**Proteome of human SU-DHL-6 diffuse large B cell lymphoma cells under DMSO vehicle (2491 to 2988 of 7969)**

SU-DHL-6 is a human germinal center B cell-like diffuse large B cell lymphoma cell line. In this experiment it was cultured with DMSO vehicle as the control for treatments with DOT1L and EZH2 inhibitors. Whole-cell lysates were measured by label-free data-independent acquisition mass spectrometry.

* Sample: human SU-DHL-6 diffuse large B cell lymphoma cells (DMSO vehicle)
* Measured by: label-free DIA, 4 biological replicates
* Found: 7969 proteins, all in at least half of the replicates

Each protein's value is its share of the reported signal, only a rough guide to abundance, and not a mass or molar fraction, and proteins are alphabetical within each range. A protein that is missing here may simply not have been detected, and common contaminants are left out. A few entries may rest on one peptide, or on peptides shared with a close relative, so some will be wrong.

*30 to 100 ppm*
AACS; AAR2; AASS; ABCB10/TAP2/ABCB8; ABCB6; ABCF3; ACAA1; ACAP2; ACOT2/ACOT1; AEBP1/CPXM2; AGFG1; AGO2/AGO1; AGPAT5; ANAPC7; AP2A2; AP3B1; APOBEC3C; APOL2; ARFGEF1/ARFGEF2.
ARFIP1; ARHGAP15; ARHGAP5; ARID1A; ARMC1; ARMC8; ARMT1; ARPP19; ATAD3B; ATG5; ATP6V1D; ATXN10; ATXN2; BARD1; BAZ1A; BAZ2A; BCKDHA; BOD1L1; BORCS6.
BRCC3; BROX; BUD23; C1orf52; C3orf38; CAAP1; CAPG; CARM1; CASC3; CASP6; CASP9; CC2D1A; CCDC12; CCDC127; CCDC25; CCDC43; CCNA2; CCNK; CCNT1.
CD22; CD58; CD79A; CDCA8; CEP135; CERS6; CERT1; CHD9; CHMP6; CHUK; CHURC1; CIAO2A; CIP2A; CKAP2; CLASP2; CLCN7; CLN6; CLP1; CLPTM1L.
CLSTN1; CLTB; CMIP; CMSS1; CNNM3; CNOT11; CNOT3; CNOT9; COMMD2; COPS8; CRYBG1; CTSB; CUL5; CUTC; CUX1; CWF19L1; DAP; DARS2; DAXX.
DBR1; DCPS; DCTD; DDA1; DDX50; DDX55; DERL1; DHRS4; DHX36; DNAAF10; DNTTIP2; DSTN; DUSP3; EARS2; EHBP1L1; EIF2B3; ELOA; ELP1; ELP4.
EMC1; EMG1; ENDOD1; ENOPH1; EPB41L1; EPN1; ERCC6L; ERGIC3; ETHE1; ETNK1; EXOC5; EXOC6; EXOC8; EXOSC3; EXOSC5; EXOSC9; EZH2/EZH1; FAHD2A/FAHD2B; FAM234B.
FAM98A; FANCD2; FANCI; FAS; FASTKD1; FHL1; FKBP8; FLI1; FLYWCH2; FMC1; FMR1; FXN; FYTTD1; GABPA; GADD45GIP1; GALNT7; GBF1; GCA; GDI1.
GEMIN4; GET3; GIGYF2; GIT1/GIT2; GLMN; GLRX; GMDS; GMPPA; GNB2; GNL3; GOLGA2; GOPC; GPALPP1; GPATCH4; GPHN; GRAP/GRAPL; GSK3B; GTF2A2; GTF3C1.
GTPBP3; H2BC12L/H2BC11; HDHD2; HEBP1; HECTD1; HEXIM1; HINT2; HMBS; HMGCL/HMGCLL1; HSP90AA4P; HVCN1; IDH3G; IFI35; IFNGR1; ING5; INPP5B; INTS1; INTS6; INTS7.
IQSEC1; ISY1; ITSN2; JAK1; JAK3; JMY; KAT8; KCNAB2; KCTD5; KDELR1/KDELR2; KDM2A; KIAA1143; KIF20A; KIF23; KLF16; LAMTOR1; LARP4; LARP4B; LGALS3BP.
LITAF; LPCAT1; LRIG1; LRPAP1; LRRC40; LRRC58; LRRC8C; LRSAM1; LSG1; LSM7; LUC7L; LYSMD2; MAK16; MAN2B1; MAP3K4; MAP7D3; MAPK3; MARK2; MARS2.
MAU2; MBLAC2; MBP; MDN1; MED1; MED12; MED20; MEPCE; METTL13; METTL5; MMTAG2; MOGS; MPC2; MPHOSPH8; MRI1; MRPL1; MRPL17; MRPL19; MRPL20.
MRPL21; MRPL23; MRPL27; MRPL3; MRPL37; MRPL38; MRPL4; MRPL49; MRPL51; MRPS17; MRPS23; MRPS6; MT-ATP6; MTF2; MTHFS; MTIF2; MTX1; MYD88; MYLK.
MYO1B; NAA25; NADK2; NAXE; NCAPG2; NCDN; NCF4; NCOA4; NCSTN; NDUFA6; NDUFA9; NDUFAF4; NDUFS5; NDUFV1; NEMF; NFKBIE; NFYB; NFYC; NGDN.
NIF3L1/CCDC169; NIFK; NIPBL; NMI; NOL6; NOM1; NRDC; NRF1; NTMT1; NUBP1; NUCB1; NUDCD3; NUP35; NUP85; OARD1; OAS2; OPTN; ORC3; OSBPL11.
PAAF1; PAK1IP1; PAPOLA; PARP10; PATL1; PAX5; PBRM1; PC; PCID2; PCK2; PDXDC1/PDXDC2P; PEF1; PFN3; PHPT1; PI4K2A; PIGT; PM20D2; POLR2L; PPIL4.
PPM1A; PPM1B; PPP1R2; PPP2CB; PPP2R1B; PPP2R5C; PPWD1; PRCC; PRCP; PREPL; PRIM1; PRIM2; PRKCD; PRKRA; PSD3; PSME3IP1; PSME4; PTGES2; PTPN2.
PURB; PWP1; PYCR2; PYCR3; QTRT2; RAB22A; RAB3D/RAP1A/RAP1B; RAB9A/RAB9B; RABGGTB; RACGAP1; RAD23A; RASAL1; RASGRP2; RBM28; RBM41; RBM6; RCL1; RER1; REXO2.
RHOT2; RIF1; RMDN1; RNF113A; RNF149; ROCK1; ROCK2; RPRD1A; RSBN1; RUNX1; SAP30BP; SAPCD2; SAR1B; SCARB1; SCCPDH; SCFD1; SCPEP1; SDAD1; SDF2.
SEC16A; SEC24D; SH2B1; SH3BP1/BARGIN; SH3GLB1; SH3GLB2/SH3GLB1; SHMT1; SHOC2; SKA1; SKP2; SLBP; SLC25A12; SLC25A19; SLC25A20; SLC25A40; SLC2A1; SLC35A3; SLC38A1; SLC39A9.
SLC43A2; SLC44A2; SLC4A1AP; SMC5; SMN1; SMPD4; SNF8; SNTB1/SNTB2; SNX27; SPAST; SPC24; SPIN1; SPRYD4; SSU72; STAG2; STAM2/STAM; STAU2; STK38; STX8.
SUN2; SURF6; SUZ12; SYF2; SYNE3; SYNGR2; SZRD1; TACC3; TAP1; TARS2; TATDN1; TBCD; TBK1; TBL2; TDP2; TFAP4; TGFBRAP1; TIFA; TIMM50.
TKFC; TM9SF4; TMA16; TMED3; TMED4; TMEM106B; TMEM165; TMEM268; TMEM41A; TMEM9/TMEM9B; TMF1; TNKS1BP1; TNPO3; TOR1A; TP53BP1; TP53I11; TRAPPC2L; TRIM32; TRMT1.
TSFM; TTC5; TTF2; TUBGCP3; UBAC2; UBAP2; UBE2O; UFM1; UPF2; UQCRH; URB2; UROD; UTP4; VCF1; VCL; VEZT; VPREB1; VPS11; VPS13C.
VPS33A; VPS45; VPS51; VTI1B; WARS2; WASHC2A/WASHC2C; WDR3; WDR37; WDR4; WDR46; XPO4; XPO7; XPR1; ZC3H4; ZMAT2; ZNF24; ZNF384; ZNF608; ZNF706.
ZNF787; ZNF800; ZPR1; ZW10.